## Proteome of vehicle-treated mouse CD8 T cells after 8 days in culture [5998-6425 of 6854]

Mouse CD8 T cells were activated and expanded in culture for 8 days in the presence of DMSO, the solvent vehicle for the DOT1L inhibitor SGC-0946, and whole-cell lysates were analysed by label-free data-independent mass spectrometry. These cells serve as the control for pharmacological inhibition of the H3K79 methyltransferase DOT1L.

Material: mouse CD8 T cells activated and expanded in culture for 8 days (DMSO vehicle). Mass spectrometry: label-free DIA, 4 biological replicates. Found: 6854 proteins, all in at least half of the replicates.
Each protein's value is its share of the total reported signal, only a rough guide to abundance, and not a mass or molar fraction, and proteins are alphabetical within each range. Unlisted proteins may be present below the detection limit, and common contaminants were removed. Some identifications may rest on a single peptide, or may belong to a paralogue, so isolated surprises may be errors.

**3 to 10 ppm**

| symbol | protein |
| --- | --- |
| Aasdhppt | L-aminoadipate-semialdehyde dehydrogenase-phosphopantetheinyl transferase |
| Abcc5 | ATP-binding cassette sub-family C member 5 |
| Abcd4 | Lysosomal cobalamin transporter ABCD4 |
| Alcam | CD166 antigen |
| Als2cl | ALS2 C-terminal-like protein |
| Aptx | Aprataxin |
| Arid5b | AT-rich interactive domain-containing protein 5B |
| Arxes1/Arxes2 | Adipocyte-related X-chromosome expressed sequence 1 |
| Bsdc1 | BSD domain-containing protein 1 |
| Col3a1 | Collagen alpha-1(III) chain |
| Crls1 | Cardiolipin synthase (CMP-forming) |
| Cryz | Quinone oxidoreductase |
| Cryzl1 | Quinone oxidoreductase-like protein 1 |
| Cxcr4 | C-X-C chemokine receptor type 4 |
| Cyp4v2 | Cytochrome P450 4V2 |
| Dapp1 | Dual adapter for phosphotyrosine and 3-phosphotyrosine and 3-phosphoinositide |
| Dbn1 | Drebrin |
| Dmac2 | Distal membrane-arm assembly complex protein 2 |
| Dnajc16 | DnaJ homolog subfamily C member 16 |
| Fancg | Fanconi anemia group G protein homolog |
| Foxred2 | FAD-dependent oxidoreductase domain-containing protein 2 |
| Fzr1 | Fizzy-related protein homolog |
| Glce | D-glucuronyl C5-epimerase |
| Hmox1 | Heme oxygenase 1 |
| Il6st | Interleukin-6 receptor subunit beta |
| Jmjd1c | Probable JmjC domain-containing histone demethylation protein 2C |
| Kmt5b | Histone-lysine N-methyltransferase KMT5B |
| Kptn | KICSTOR complex protein kaptin |
| Kynu | Kynureninase |
| Lrrc41 | Leucine-rich repeat-containing protein 41 |
| Map3k8 | Mitogen-activated protein kinase kinase kinase 8 |
| Med27 | Mediator of RNA polymerase II transcription subunit 27 |
| Mettl18 | Histidine protein methyltransferase 1 homolog |
| Mnt | Max-binding protein MNT |
| N4bp2l2 | NEDD4-binding protein 2-like 2 |
| Nab1 | NGFI-A-binding protein 1 |
| Pex13 | Peroxisomal membrane protein PEX13 |
| Phkg2 | Phosphorylase b kinase gamma catalytic chain, liver/testis isoform |
| Pigb | GPI alpha-1,2-mannosyltransferase 3 |
| Pigq | Phosphatidylinositol N-acetylglucosaminyltransferase subunit Q |
| Pxylp1 | 2-phosphoxylose phosphatase 1 |
| Rabgap1l | Rab GTPase-activating protein 1-like |
| Rad51d | DNA repair protein RAD51 homolog 4 |
| Relch | RAB11-binding protein RELCH |
| Rhbdf2 | Inactive rhomboid protein 2 |
| Sec14l1 | SEC14-like protein 1 |
| Slc39a10 | Zinc transporter ZIP10 |
| Slx4ip | Protein SLX4IP |
| Tbc1d7 | TBC1 domain family member 7 |
| Tm6sf1 | Transmembrane 6 superfamily member 1 |
| Triobp | TRIO and F-actin-binding protein |
| Vps37c | Vacuolar protein sorting-associated protein 37C |
| Vwde | von Willebrand factor D and EGF domain-containing protein |
| Zdhhc17 | Palmitoyltransferase ZDHHC17 |
| Zfyve27 | Protrudin |
| Zmiz2 | Zinc finger MIZ domain-containing protein 2 |
| Zmym3 | Zinc finger MYM-type protein 3 |

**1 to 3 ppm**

| gene name | description |
| --- | --- |
| Abcg2 | Broad substrate specificity ATP-binding cassette transporter ABCG2 |
| Abl2 | Tyrosine-protein kinase ABL2 |
| Acot11 | Acyl-coenzyme A thioesterase 11 |
| Acp2 | Lysosomal acid phosphatase |
| Actr1b | Beta-centractin |
| Adat2 | tRNA-specific adenosine deaminase 2 |
| Adck5 | Uncharacterized aarF domain-containing protein kinase 5 |
| Adcy3 | Adenylate cyclase type 3 |
| Afdn | Afadin |
| Afg1l | AFG1-like ATPase |
| Agtpbp1 | Cytosolic carboxypeptidase 1 |
| Aldh1l1 | Cytosolic 10-formyltetrahydrofolate dehydrogenase |
| Alg10b | Dol-P-Glc:Glc(2)Man(9)GlcNAc(2)-PP-Dol alpha-1,2-glucosyltransferase |
| Ammecr1l | AMMECR1-like protein |
| Anapc10 | Anaphase-promoting complex subunit 10 |
| Ankrd27 | Ankyrin repeat domain-containing protein 27 |
| Antxr2 | Anthrax toxin receptor 2 |
| Ap4e1 | AP-4 complex subunit epsilon-1 |
| Ap5b1 | AP-5 complex subunit beta-1 |
| Arel1 | Apoptosis-resistant E3 ubiquitin protein ligase 1 |
| Arfgap3 | ADP-ribosylation factor GTPase-activating protein 3 |
| Arfgef3 | Brefeldin A-inhibited guanine nucleotide-exchange protein 3 |
| Arhgap19 | Rho GTPase-activating protein 19 |
| Arid3a | AT-rich interactive domain-containing protein 3A |
| Arl15 | ADP-ribosylation factor-like protein 15 |
| Arl2bp | ADP-ribosylation factor-like protein 2-binding protein |
| Arl4c | ADP-ribosylation factor-like protein 4C |
| Arnt | Aryl hydrocarbon receptor nuclear translocator |
| Asap1 | Arf-GAP with SH3 domain, ANK repeat and PH domain-containing protein 1 |
| Asb3 | Ankyrin repeat and SOCS box protein 3 |
| Atg2a | Autophagy-related protein 2 homolog A |
| Atg4b | Cysteine protease ATG4B |
| Atp11a | Phospholipid-transporting ATPase IH |
| Atp6v0a1 | V-type proton ATPase 116 kDa subunit a 1 |
| Atrip | ATR-interacting protein |
| Atrn | Attractin |
| Axin1 | Axin-1 |
| Azi2 | 5-azacytidine-induced protein 2 |
| Bap1 | Ubiquitin carboxyl-terminal hydrolase BAP1 |
| Basp1 | Brain acid soluble protein 1 |
| Bin3 | Bridging integrator 3 |
| Bloc1s1 | Biogenesis of lysosome-related organelles complex 1 subunit 1 |
| Brdt | Bromodomain testis-specific protein |
| Btbd1 | BTB/POZ domain-containing protein 1 |
| Cab39l | Calcium-binding protein 39-like |
| Cacul1 | CDK2-associated and cullin domain-containing protein 1 |
| Camkk2 | Calcium/calmodulin-dependent protein kinase kinase 2 |
| Capn7 | Calpain-7 |
| Cbx6 | Chromobox protein homolog 6 |
| Ccdc117 | Coiled-coil domain-containing protein 117 |
| Ccdc174 | Coiled-coil domain-containing protein 174 |
| Ccdc92 | Coiled-coil domain-containing protein 92 |
| Ccn3 | CCN family member 3 |
| Ccnd3 | G1/S-specific cyclin-D3 |
| Ccnt2 | Cyclin-T2 |
| Cd244 | Natural killer cell receptor 2B4 |
| Cdk5rap1 | Mitochondrial tRNA methylthiotransferase CDK5RAP1 |
| Cemip2 | Cell surface hyaluronidase |
| Cenps | Centromere protein S |
| Cep78 | Centrosomal protein of 78 kDa |
| Cfap20dc | Protein CFAP20DC |
| Cfap298 | Cilia- and flagella-associated protein 298 |
| Cfap418 | Cilia- and flagella-associated protein 418 |
| Chfr | E3 ubiquitin-protein ligase CHFR |
| Chtf8 | Chromosome transmission fidelity protein 8 homolog |
| Clcn4 | H(+)/Cl(-) exchange transporter 4 |
| Cnn3 | Calponin-3 |
| Cnot4 | CCR4-NOT transcription complex subunit 4 |
| Cnrip1 | CB1 cannabinoid receptor-interacting protein 1 |
| Col1a1 | Collagen alpha-1(I) chain |
| Col1a2 | Collagen alpha-2(I) chain |
| Commd4 | COMM domain-containing protein 4 |
| Comp | Cartilage oligomeric matrix protein |
| Cpped1 | Serine/threonine-protein phosphatase CPPED1 |
| Csrp2 | Cysteine and glycine-rich protein 2 |
| Ctnnb1 | Catenin beta-1 |
| Cxadr | Coxsackievirus and adenovirus receptor homolog |
| Cyb5d2 | Neuferricin |
| D8Ertd738e | Leydig cell tumor 10 kDa protein homolog |
| Daglb | Diacylglycerol lipase-beta |
| Dap | Death-associated protein 1 |
| Dctn5 | Dynactin subunit 5 |
| Dcun1d3 | DCN1-like protein 3 |
| Ddah1 | N(G),N(G)-dimethylarginine dimethylaminohydrolase 1 |
| Dennd1a | DENN domain-containing protein 1A |
| Dhx40 | Probable ATP-dependent RNA helicase DHX40 |
| Dna2 | DNA replication ATP-dependent helicase/nuclease DNA2 |
| Dnaja4 | DnaJ homolog subfamily A member 4 |
| Dop1a | Protein DOP1A |
| Dph3 | Diphthamide biosynthesis protein 3 |
| Dpy19l3 | Protein C-mannosyl-transferase DPY19L3 |
| Dst/Macf1 | Dystonin |
| Dtx3 | Probable E3 ubiquitin-protein ligase DTX3 |
| Dusp12 | Dual specificity protein phosphatase 12 |
| Ebpl | Emopamil-binding protein-like |
| Eef1akmt2 | EEF1A lysine methyltransferase 2 |
| Eeig2 | EEIG family member 2 |
| Elmod2 | ELMO domain-containing protein 2 |
| Esrra | Steroid hormone receptor ERR1 |
| Exoc6b | Exocyst complex component 6B |
| F2r | Proteinase-activated receptor 1 |
| Fam193a | Protein FAM193A |
| Fbxo42 | F-box only protein 42 |
| Fbxo5 | F-box only protein 5 |
| Fbxw11 | F-box/WD repeat-containing protein 11 |
| Fcer1g | High affinity immunoglobulin epsilon receptor subunit gamma |
| Filip1l | Filamin A-interacting protein 1-like |
| Flvcr1 | Choline/ethanolamine transporter FLVCR1 |
| Foxj3 | Forkhead box protein J3 |
| Fyco1 | FYVE and coiled-coil domain-containing protein 1 |
| Gata3 | Trans-acting T-cell-specific transcription factor GATA-3 |
| Gatc | Glutamyl-tRNA(Gln) amidotransferase subunit C, mitochondrial |
| Ggcx | Vitamin K-dependent gamma-carboxylase |
| Ggnbp2 | Gametogenetin-binding protein 2 |
| Gigyf1 | GRB10-interacting GYF protein 1 |
| Glul | Glutamine synthetase |
| Gmcl1 | Germ cell-less protein-like 1 |
| Golga4 | Golgin subfamily A member 4 |
| Gpr107 | Protein GPR107 |
| Gpr180 | Integral membrane protein GPR180 |
| Grcc10 | Protein C10 |
| Gsta1 | Glutathione S-transferase A1 |
| Gstcd | Glutathione S-transferase C-terminal domain-containing protein |
| Gxylt1 | Glucoside xylosyltransferase 1 |
| H2bc21/H2bc12 | Histone H2B type 2-E |
| Heatr5a | HEAT repeat-containing protein 5A |
| Hmbox1 | Homeobox-containing protein 1 |
| Hmg20b | SWI/SNF-related matrix-associated actin-dependent regulator of chromatin subfamily E member 1-related |
| Hook1 | Protein Hook homolog 1 |
| Hpgds | Hematopoietic prostaglandin D synthase |
| Hps3 | BLOC-2 complex member HPS3 |
| Hspbap1 | HSPB1-associated protein 1 |
| Hus1 | Checkpoint protein HUS1 |
| Hyls1 | Centriolar and ciliogenesis-associated protein HYLS1 |
| Ice1 | Little elongation complex subunit 1 |
| Ids | Iduronate 2-sulfatase |
| Ifih1 | Interferon-induced helicase C domain-containing protein 1 |
| Ifrd1 | Interferon-related developmental regulator 1 |
| Ift25 | Intraflagellar transport protein 25 homolog |
| Igfbp2 | Insulin-like growth factor-binding protein 2 |
| Igflr1 | IGF-like family receptor 1 |
| Il12b | Interleukin-12 subunit beta |
| Il12rb2 | Interleukin-12 receptor subunit beta-2 |
| Il6ra | Interleukin-6 receptor subunit alpha |
| Ipp | Actin-binding protein IPP |
| Itm2a | Integral membrane protein 2A |
| Itpkc | Inositol-trisphosphate 3-kinase C |
| Jade1/Jade2 | Protein Jade-1 |
| Jarid2 | Protein Jumonji |
| Kbtbd4 | Kelch repeat and BTB domain-containing protein 4 |
| Kdm5b | Lysine-specific demethylase 5B |
| Kif13a | Kinesin-like protein KIF13A |
| Klc3 | Kinesin light chain 3 |
| Klhl11 | Kelch-like protein 11 |
| Klhl42 | Kelch-like protein 42 |
| Klhl7 | Kelch-like protein 7 |
| Ksr1 | Kinase suppressor of Ras 1 |
| Kxd1 | KxDL motif-containing protein 1 |
| Kyat1 | Kynurenine--oxoglutarate transaminase 1 |
| Leng1 | Leukocyte receptor cluster member 1 homolog |
| Limk1 | LIM domain kinase 1 |
| Lipt2 | Octanoyl-[acyl-carrier-protein]:protein N-octanoyltransferase LIPT2, mitochondrial |
| Lpin1 | Phosphatidate phosphatase LPIN1 |
| Lrrc32 | Transforming growth factor beta activator LRRC32 |
| Maf1 | Repressor of RNA polymerase III transcription MAF1 homolog |
| Mapkap1 | Target of rapamycin complex 2 subunit MAPKAP1 |
| Mcph1 | Microcephalin |
| Meak7 | MTOR-associated protein MEAK7 |
| Med11 | Mediator of RNA polymerase II transcription subunit 11 |
| Med26 | Mediator of RNA polymerase II transcription subunit 26 |
| Med6 | Mediator of RNA polymerase II transcription subunit 6 |
| Mettl21A | Protein N-lysine methyltransferase METTL21A |
| Mfsd1 | Lysosomal dipeptide transporter MFSD1 |
| Mgat5 | Alpha-1,6-mannosylglycoprotein 6-beta-N-acetylglucosaminyltransferase A |
| Mib1 | E3 ubiquitin-protein ligase MIB1 |
| Mib2 | E3 ubiquitin-protein ligase MIB2 |
| Mid1ip1 | Mid1-interacting protein 1 |
| Mindy2 | Ubiquitin carboxyl-terminal hydrolase MINDY-2 |
| Mis12 | Protein MIS12 homolog |
| Mknk1 | MAP kinase-interacting serine/threonine-protein kinase 1 |
| Mknk2 | MAP kinase-interacting serine/threonine-protein kinase 2 |
| Mllt10 | Protein AF-10 |
| Mlst8 | Target of rapamycin complex subunit LST8 |
| Mocs2 | Molybdopterin synthase catalytic subunit |
| Mospd1 | Motile sperm domain-containing protein 1 |
| Mospd2 | Motile sperm domain-containing protein 2 |
| Mospd3 | Motile sperm domain-containing protein 3 |
| Mpv17 | Mitochondrial inner membrane protein Mpv17 |
| Msl3 | MSL complex subunit 3 |
| Mtbp | Mdm2-binding protein |
| Mterf1b/Mterf1a | Transcription termination factor 1b, mitochondrial |
| Mthfs | 5-formyltetrahydrofolate cyclo-ligase |
| Mthfsd | Methenyltetrahydrofolate synthase domain-containing protein |
| Mttp | Microsomal triglyceride transfer protein large subunit |
| Mvb12b | Multivesicular body subunit 12B |
| Myadm | Myeloid-associated differentiation marker |
| Myo1d | Unconventional myosin-Id |
| Nabp2 | SOSS complex subunit B1 |
| Ncoa7 | Nuclear receptor coactivator 7 |
| Ndor1 | NADPH-dependent diflavin oxidoreductase 1 |
| Ndufaf4 | NADH dehydrogenase [ubiquinone] 1 alpha subcomplex assembly factor 4 |
| Ndufaf6 | NADH dehydrogenase (ubiquinone) complex I, assembly factor 6 |
| Net1 | Neuroepithelial cell-transforming gene 1 protein |
| Nmnat3 | Nicotinamide/nicotinic acid mononucleotide adenylyltransferase 3 |
| Nopchap1 | NOP protein chaperone 1 |
| Nrros | Transforming growth factor beta activator LRRC33 |
| Ofd1 | Centriole and centriolar satellite protein OFD1 |
| Otud7b | OTU domain-containing protein 7B |
| Oxr1 | Oxidation resistance protein 1 |
| P0C913 | Overexpressed in colon carcinoma 1 protein homolog |
| Paat | ATPase PAAT |
| Pacc1 | Proton-activated chloride channel |
| Pagr1a | PAXIP1-associated glutamate-rich protein 1A |
| Pank3 | Pantothenate kinase 3 |
| Paqr4 | Progestin and adipoQ receptor family member 4 |
| Pbx2 | Pre-B-cell leukemia transcription factor 2 |
| Pced1b | PC-esterase domain-containing protein 1B |
| Pcgf5 | Polycomb group RING finger protein 5 |
| Pdrg1 | p53 and DNA damage-regulated protein 1 |
| Pdss2 | All trans-polyprenyl-diphosphate synthase PDSS2 |
| Pecam1 | Platelet endothelial cell adhesion molecule |
| Peli1 | E3 ubiquitin-protein ligase pellino homolog 1 |
| Pet117 | Protein PET117 homolog, mitochondrial |
| Pfn2 | Profilin-2 |
| Pgap1 | GPI inositol-deacylase |
| Phka2 | Phosphorylase b kinase regulatory subunit alpha, liver isoform |
| Phkb | Phosphorylase b kinase regulatory subunit beta |
| Phyh | Phytanoyl-CoA dioxygenase, peroxisomal |
| Pi4kb | Phosphatidylinositol 4-kinase beta |
| Pigl | N-acetylglucosaminyl-phosphatidylinositol de-N-acetylase |
| Pik3cb | Phosphatidylinositol 4,5-bisphosphate 3-kinase catalytic subunit beta isoform |
| Plpp6 | Polyisoprenoid diphosphate/phosphate phosphohydrolase PLPP6 |
| Pnpla7 | Patatin-like phospholipase domain-containing protein 7 |
| Pofut2 | GDP-fucose protein O-fucosyltransferase 2 |
| Pold4 | DNA polymerase delta subunit 4 |
| Polr2j | DNA-directed RNA polymerase II subunit RPB11 |
| Polr3h | DNA-directed RNA polymerase III subunit RPC8 |
| Pot1 | Protection of telomeres protein 1 |
| Pphln1 | Periphilin-1 |
| Ppp2r5b | Serine/threonine-protein phosphatase 2A 56 kDa regulatory subunit beta isoform |
| Prodh | Proline dehydrogenase 1, mitochondrial |
| Prorp | Mitochondrial ribonuclease P catalytic subunit |
| Pter | N-acetyltaurine hydrolase |
| Ptp4a3 | Protein tyrosine phosphatase type IVA 3 |
| Ptrhd1 | Putative peptidyl-tRNA hydrolase PTRHD1 |
| Pttg1 | Securin |
| Q3TEI4 | Uncharacterized protein C15orf39 homolog |
| Q8K207 | Uncharacterized protein C1orf21 homolog |
| Q9CRW3 | UPF0538 protein C2orf76 homolog |
| R3hdm2 | R3H domain-containing protein 2 |
| Rab2b | Ras-related protein Rab-2B |
| Rb1cc1 | RB1-inducible coiled-coil protein 1 |
| Rbl2 | Retinoblastoma-like protein 2 |
| Rbsn | Rabenosyn-5 |
| Rchy1 | RING finger and CHY zinc finger domain-containing protein 1 |
| Rcor3 | REST corepressor 3 |
| Rexo1 | RNA exonuclease 1 homolog |
| Rgn | Regucalcin |
| Rgs12 | Regulator of G-protein signaling 12 |
| Rhbdd2 | Rhomboid domain-containing protein 2 |
| Rimoc1 | RAB7A-interacting MON1-CCZ1 complex subunit 1 |
| Ripor1 | Rho family-interacting cell polarization regulator 1 |
| Rnf166 | E3 ubiquitin-protein ligase RNF166 |
| Rnf170 | E3 ubiquitin-protein ligase RNF170 |
| Rnf26 | E3 ubiquitin-protein ligase RNF26 |
| Rnf6 | E3 ubiquitin-protein ligase RNF6 |
| Rnf7 | RING-box protein 2 |
| Rrm2b | Ribonucleoside-diphosphate reductase subunit M2 B |
| Rttn | Rotatin |
| Rundc3b | RUN domain-containing protein 3B |
| Rwdd2b | RWD domain-containing protein 2B |
| Sash1 | SAM and SH3 domain-containing protein 1 |
| Saysd1 | SAYSvFN domain-containing protein 1 |
| Scamp1 | Secretory carrier-associated membrane protein 1 |
| Scd2/Scd1/Scd4/… | Stearoyl-CoA desaturase 2 |
| Scel | Sciellin |
| Scnm1 | Sodium channel modifier 1 |
| Sec22a | Vesicle-trafficking protein SEC22a |
| Senp6 | Sentrin-specific protease 6 |
| Serinc1 | Serine incorporator 1 |
| Sesn2 | Sestrin-2 |
| Setd5 | Histone-lysine N-methyltransferase SETD5 |
| Shpk | Sedoheptulokinase |
| Sik3 | Serine/threonine-protein kinase SIK3 |
| Simc1 | SUMO-interacting motif-containing protein 1 |
| Siva1 | Apoptosis regulatory protein Siva |
| Skap2 | Src kinase-associated phosphoprotein 2 |
| Sla | Src-like-adapter |
| Slc15a4 | Solute carrier family 15 member 4 |
| Slc23a2 | Solute carrier family 23 member 2 |
| Slc25a26 | Mitochondrial S-adenosylmethionine carrier protein |
| Slc25a30 | Kidney mitochondrial carrier protein 1 |
| Slc2a6 | Solute carrier family 2, facilitated glucose transporter member 6 |
| Slc30a4 | Probable proton-coupled zinc antiporter SLC30A4 |
| Slc35d2 | Nucleotide sugar transporter SLC35D2 |
| Slc35f6 | Solute carrier family 35 member F6 |
| Slc49a4 | Solute carrier family 49 member 4 |
| Slc9a1 | Sodium/hydrogen exchanger 1 |
| Slc9a7 | Sodium/hydrogen exchanger 7 |
| Slfn9 | Schlafen family member 9 |
| Slx4 | Structure-specific endonuclease subunit SLX4 |
| Smim29 | Small integral membrane protein 29 |
| Smpdl3b | Acid sphingomyelinase-like phosphodiesterase 3b |
| Snap47 | Synaptosomal-associated protein 47 |
| Snx25 | Sorting nexin-25 |
| Sos2 | Son of sevenless homolog 2 |
| Sp4 | Transcription factor Sp4 |
| Spint2 | Kunitz-type protease inhibitor 2 |
| Spry4 | Protein sprouty homolog 4 |
| Ssbp2/Ssbp3 | Single-stranded DNA-binding protein 2 |
| Ssna1 | Microtubule nucleation factor SSNA1 |
| St6gal1 | Beta-galactoside alpha-2,6-sialyltransferase 1 |
| St8sia4 | CMP-N-acetylneuraminate-poly-alpha-2,8-sialyltransferase |
| Stard3 | StAR-related lipid transfer protein 3 |
| Stard5 | StAR-related lipid transfer protein 5 |
| Stil | SCL-interrupting locus protein homolog |
| Ston2 | Stonin-2 |
| Sumo3 | Small ubiquitin-related modifier 3 |
| Tab3 | TGF-beta-activated kinase 1 and MAP3K7-binding protein 3 |
| Taf11 | Transcription initiation factor TFIID subunit 11 |
| Tarbp2 | RISC-loading complex subunit TARBP2 |
| Tasor2 | Protein TASOR 2 |
| Tbc1d9/Tbc1d9b | TBC1 domain family member 9 |
| Tcf12 | Transcription factor 12 |
| Tdrkh | Tudor and KH domain-containing protein |
| Thtpa | Thiamine-triphosphatase |
| Thumpd2 | U6 snRNA (guanine-N(2))-methyltransferase THUMPD2 |
| Tigd2 | Tigger transposable element-derived protein 2 |
| Tjap1 | Tight junction-associated protein 1 |
| Tma16 | Translation machinery-associated protein 16 |
| Tmem143 | Transmembrane protein 143 |
| Tmem237 | Transmembrane protein 237 |
| Tmem65 | Transmembrane protein 65 |
| Tnip2 | TNFAIP3-interacting protein 2 |
| Tnrc6a | Trinucleotide repeat-containing gene 6A protein |
| Tomm40l | Mitochondrial import receptor subunit TOM40B |
| Traf7 | E3 ubiquitin-protein ligase TRAF7 |
| Trim11 | E3 ubiquitin-protein ligase TRIM11 |
| Trim30a | Tripartite motif-containing protein 30A |
| Trub1 | Pseudouridylate synthase TRUB1 |
| Tsen15 | tRNA-splicing endonuclease subunit Sen15 |
| Tsen2 | tRNA-splicing endonuclease subunit Sen2 |
| Tsr3 | 18S rRNA aminocarboxypropyltransferase |
| Tstd3 | Thiosulfate sulfurtransferase/rhodanese-like domain-containing protein 3 |
| Ttc39c | Tetratricopeptide repeat protein 39C |
| Ttc7b | Tetratricopeptide repeat protein 7B |
| Tulp3 | Tubby-related protein 3 |
| Txn2 | Thioredoxin, mitochondrial |
| Tysnd1 | Peroxisomal leader peptide-processing protease |
| Tyw3 | tRNA wybutosine-synthesizing protein 3 homolog |
| Uba52 | Ubiquitin-ribosomal protein eL40 fusion protein |
| Ube3b | Ubiquitin-protein ligase E3B |
| Ubr3 | E3 ubiquitin-protein ligase UBR3 |
| Usp28 | Ubiquitin carboxyl-terminal hydrolase 28 |
| Usp30 | Ubiquitin carboxyl-terminal hydrolase 30 |
| Usp33 | Ubiquitin carboxyl-terminal hydrolase 33 |
| Vhl | von Hippel-Lindau disease tumor suppressor |
| Vps13b | Intermembrane lipid transfer protein VPS13B |
| Wdr13 | WD repeat-containing protein 13 |
| Wdr45b | WD repeat domain phosphoinositide-interacting protein 3 |
| Wdr47 | WD repeat-containing protein 47 |
| Wdr7 | WD repeat-containing protein 7 |
| Xkr5 | XK-related protein 5 |
| Xpa | DNA repair protein complementing XP-A cells homolog |
| Zc3h8 | Zinc finger CCCH domain-containing protein 8 |
| Zcchc7 | Zinc finger CCHC domain-containing protein 7 |
| Zfand1 | AN1-type zinc finger protein 1 |
| Zfp292 | Zinc finger protein 292 |
| Zfp91 | E3 ubiquitin-protein ligase ZFP91 |
| Znf276 | Zinc finger protein 276 |
| Znf513 | Zinc finger protein 513 |